**Trypanosoma brucei Mono-functional DNA-alkylating methyl methanesulfonate N-term/CPSF A subunit region, putative (Tb927.7.6980)**

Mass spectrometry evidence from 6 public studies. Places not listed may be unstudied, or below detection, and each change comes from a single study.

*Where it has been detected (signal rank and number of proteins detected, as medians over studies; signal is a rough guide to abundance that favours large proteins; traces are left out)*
- bloodstream form | rank 1100 of 3900 (1 study)
- cultured cells | rank 1400 of 3700 (4 studies, 940 to 2300)

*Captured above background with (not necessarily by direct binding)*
- eYFP-MVP1 pull-down vs untagged parental control, Triton X-100 low salt — anti-GFP pull-downs from procyclic-form Trypanosoma brucei brucei cells — quantified only in eYFP-MVP1 (n=3)